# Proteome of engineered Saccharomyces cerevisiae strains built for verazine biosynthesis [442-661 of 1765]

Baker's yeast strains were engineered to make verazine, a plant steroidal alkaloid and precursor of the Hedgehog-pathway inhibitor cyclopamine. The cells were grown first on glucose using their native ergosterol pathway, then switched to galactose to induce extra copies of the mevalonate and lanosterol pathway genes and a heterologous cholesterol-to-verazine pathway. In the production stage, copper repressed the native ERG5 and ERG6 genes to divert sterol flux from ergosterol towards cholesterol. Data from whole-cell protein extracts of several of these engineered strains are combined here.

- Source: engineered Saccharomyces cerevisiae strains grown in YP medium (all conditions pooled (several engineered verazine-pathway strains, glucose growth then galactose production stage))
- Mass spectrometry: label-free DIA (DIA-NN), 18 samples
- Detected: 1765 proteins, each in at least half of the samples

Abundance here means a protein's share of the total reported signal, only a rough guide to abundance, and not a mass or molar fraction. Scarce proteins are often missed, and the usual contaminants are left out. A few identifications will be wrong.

- RPS7B [P48164]; 410 ppm
- GAS1 [P22146]; 410 ppm
- CDC33 [P07260]; 410 ppm
- TYS1 [P36421]; 400 ppm
- ARB1 [P40024]; 400 ppm
- PST2 [Q12335]; 400 ppm
- GLT1 [Q12680]; 400 ppm
- YPR127W [Q06494]; 400 ppm
- SEC21 [P32074]; 400 ppm
- HHT1 [P61830]; 400 ppm
- POT1 [P27796]; 400 ppm
- TIF35 [Q04067]; 390 ppm
- RPN8 [Q08723]; 390 ppm
- YKR018C [P36114]; 390 ppm
- RPL32 [P38061]; 390 ppm
- EDE1 [P34216]; 390 ppm
- GLN4 [P13188]; 390 ppm
- AYR1 [P40471]; 390 ppm
- RVB1 [Q03940]; 390 ppm
- TIF5 [P38431]; 380 ppm
- FRS2 [P15625]; 380 ppm
- ARO8 [P53090]; 380 ppm
- AIP1 [P46680]; 380 ppm
- SEC26 [P41810]; 380 ppm
- NPL3 [Q01560]; 380 ppm
- ARO1 [P08566]; 380 ppm
- GCV3 [P39726]; 380 ppm
- NUM1 [Q00402]; 370 ppm
- VPH1 [P32563]; 370 ppm
- LSC1 [P53598]; 370 ppm
- VMA5 [P31412]; 370 ppm
- CPR3 [P25719]; 370 ppm
- HTS1 [P07263]; 370 ppm
- GLR1 [P41921]; 370 ppm
- GND2 [P53319]; 370 ppm
- FMP16 [Q12497]; 370 ppm
- SCL1 [P21243]; 360 ppm
- ARG1 [P22768]; 360 ppm
- YHR020W [P38708]; 360 ppm
- GUK1 [P15454]; 360 ppm
- HMF1 [P40037]; 360 ppm
- GRE1 [Q08969]; 360 ppm
- CRH1 [P53301]; 360 ppm
- RPN11 [P43588]; 360 ppm
- LYS12 [P40495]; 350 ppm
- CDC12 [P32468]; 350 ppm
- SEC13 [Q04491]; 350 ppm
- URA8 [P38627]; 350 ppm
- CYC8 [P14922]; 350 ppm, seen in 17 of 18
- DBP5 [P20449]; 350 ppm
- YML131W [Q03102]; 350 ppm
- COX9 [P07255]; 340 ppm
- SCS2 [P40075]; 340 ppm
- HNT1 [Q04344]; 340 ppm
- BBC1 [P47068]; 340 ppm
- RPT4 [P53549]; 340 ppm
- TPS2 [P31688]; 340 ppm
- MAL31 [P38156]; 340 ppm
- PUT2 [P07275]; 340 ppm
- GLN1 [P32288]; 340 ppm
- SEC23 [P15303]; 340 ppm
- LAP3 [Q01532]; 340 ppm
- CRM1 [P30822]; 330 ppm
- ADO1 [P47143]; 330 ppm
- CLC1 [P17891]; 330 ppm
- SSB1 [P11484]; 330 ppm
- CIT3 [P43635]; 330 ppm
- PRE6 [P40303]; 330 ppm
- CMD1 [P06787]; 330 ppm
- ATP16 [Q12165]; 330 ppm
- NTF2 [P33331]; 330 ppm
- GLC7 [P32598]; 330 ppm
- IRC24 [P40580]; 330 ppm
- NCP1 [P16603]; 320 ppm
- DBP1 [P24784]; 320 ppm
- MES1 [P00958]; 320 ppm
- NEW1 [Q08972]; 320 ppm
- CCT2 [P39076]; 320 ppm
- MRH1 [Q12117]; 320 ppm
- GRX2 [P17695]; 320 ppm
- RPN6 [Q12377]; 320 ppm
- RHO1 [P06780]; 320 ppm
- YPR010C-A [A5Z2X5]; 320 ppm
- CCT4 [P39078]; 320 ppm
- ABP1 [P15891]; 320 ppm
- LSB3 [P43603]; 320 ppm
- POM33 [Q12164]; 310 ppm
- RPS1A [P33442]; 310 ppm
- GTT1 [P40582]; 310 ppm
- CUE5 [Q08412]; 310 ppm
- EMI2 [Q04409]; 310 ppm
- OAC1 [P32332]; 310 ppm
- YDL086W [Q07505]; 310 ppm
- ARO4 [P32449]; 310 ppm
- YGR130C [P53278]; 310 ppm
- TUM1 [Q08686]; 310 ppm
- YMR196W [Q04336]; 310 ppm
- RPN5 [Q12250]; 310 ppm
- YPR1 [Q12458]; 310 ppm
- RRP5 [Q05022]; 310 ppm
- ZPR1 [P53303]; 310 ppm
- POB3 [Q04636]; 300 ppm
- CCT7 [P42943]; 300 ppm
- TOM40 [P23644]; 300 ppm
- RLI1 [Q03195]; 300 ppm
- YMR027W [Q04371]; 300 ppm
- ARO3 [P14843]; 300 ppm
- GCV1 [P48015]; 290 ppm
- SUP35 [P05453]; 290 ppm
- ARP3 [P47117]; 290 ppm
- CTT1 [P06115]; 290 ppm
- RPL6B [P05739]; 290 ppm
- RIB4 [P50861]; 290 ppm
- ARG4 [P04076]; 280 ppm
- CWP1 [P28319]; 280 ppm
- RPL33B [P41056]; 280 ppm
- CCT3 [P39077]; 280 ppm
- SHE10 [P53075]; 280 ppm
- TRX1 [P22217]; 280 ppm
- ILV6 [P25605]; 280 ppm
- ERG26 [P53199]; 280 ppm
- AIM17 [P23180]; 280 ppm
- HMG1 [P12683]; 280 ppm
- LYS9 [P38999]; 280 ppm
- SEC14 [P24280]; 280 ppm
- MLC1 [P53141]; 270 ppm
- ADE2 [P21264]; 270 ppm
- YKT6 [P36015]; 270 ppm
- ADE16 [P54113]; 270 ppm
- CBF5 [P33322]; 270 ppm
- RPN3 [P40016]; 270 ppm
- CPS1 [P27614]; 270 ppm
- FUR1 [P18562]; 270 ppm
- HCH1 [P53834]; 270 ppm
- GSF2 [Q04697]; 270 ppm
- SPT5 [P27692]; 270 ppm
- RPO21 [P04050]; 270 ppm
- TIM11 [P81449]; 270 ppm
- KAP95 [Q06142]; 270 ppm
- RPP1A [P05318]; 270 ppm
- GRE2 [Q12068]; 270 ppm
- YHR138C [P38841]; 270 ppm
- ALO1 [P54783]; 260 ppm
- SSD1 [P24276]; 260 ppm
- MAM33 [P40513]; 260 ppm
- VMA13 [P41807]; 260 ppm
- HEM2 [P05373]; 260 ppm
- PUP2 [P32379]; 260 ppm
- GAL2 [P13181]; 260 ppm
- LYS2 [P07702]; 260 ppm
- BNA1 [P47096]; 260 ppm
- CAR1 [P00812]; 260 ppm
- BMH1 [P29311]; 260 ppm
- ADE4 [P04046]; 250 ppm
- CRN1 [Q06440]; 250 ppm
- RAS2 [P01120]; 250 ppm
- RNA1 [P11745]; 250 ppm
- SSO2 [P39926]; 250 ppm
- HRI1 [Q05905]; 250 ppm
- HSP42 [Q12329]; 250 ppm
- DDI1 [P40087]; 250 ppm
- FRS1 [P15624]; 240 ppm
- IST2 [P38250]; 240 ppm
- GDI1 [P39958]; 240 ppm
- RPN7 [Q06103]; 240 ppm
- SEC27 [P41811]; 240 ppm
- REE1 [P40893]; 240 ppm
- SDS23 [P53172]; 240 ppm
- ZTA1 [P38230]; 240 ppm
- COX12 [Q01519]; 240 ppm
- PRE3 [P38624]; 240 ppm
- URA1 [P28272]; 240 ppm
- SCW4 [P53334]; 230 ppm
- RPN10 [P38886]; 230 ppm
- JEN1 [P36035]; 230 ppm
- YNL247W [P53852]; 230 ppm
- RPL4A [P10664]; 230 ppm
- SMT3 [Q12306]; 230 ppm
- RVB2 [Q12464]; 230 ppm
- MCK1 [P21965]; 230 ppm
- DED1 [P06634]; 230 ppm
- PRO2 [P54885]; 230 ppm
- SUC2 [P00724]; 230 ppm
- KES1 [P35844]; 230 ppm
- YPT1 [P01123]; 230 ppm
- NFS1 [P25374]; 230 ppm
- PRO3 [P32263]; 230 ppm
- CIR1 [P42940]; 230 ppm
- QRI1 [P43123]; 230 ppm
- GDB1 [Q06625]; 230 ppm
- NCE102 [Q12207]; 230 ppm
- TFS1 [P14306]; 230 ppm
- TIF34 [P40217]; 220 ppm
- FAA2 [P39518]; 220 ppm
- TIF4631 [P39935]; 220 ppm
- SPE3 [Q12074]; 220 ppm
- SOL2 [P37262]; 220 ppm
- TCB3 [Q03640]; 220 ppm
- EGD1 [Q02642]; 220 ppm
- APE3 [P37302]; 220 ppm
- PDX1 [P16451]; 220 ppm
- ACS2 [P52910]; 220 ppm
- PAI3 [P01094]; 220 ppm
- TUP1 [P16649]; 220 ppm
- CCT6 [P39079]; 220 ppm
- GSY2 [P27472]; 220 ppm
- TRP3 [P00937]; 220 ppm
- RCF1 [Q03713]; 220 ppm
- CCP1 [P00431]; 210 ppm
- TOM22 [P49334]; 210 ppm
- TCP1 [P12612]; 210 ppm
- COX15 [P40086]; 210 ppm
- FMP40 [Q08968]; 210 ppm
- SHP1 [P34223]; 210 ppm
- SAC1 [P32368]; 210 ppm
- HEM15 [P16622]; 210 ppm
- RPS23A/RPS23B [P0CX29]; 210 ppm
- RPN12 [P32496]; 210 ppm
- FPR4 [Q06205]; 210 ppm
- RPL34B/RPL34A [P40525]; 210 ppm, seen in 17 of 18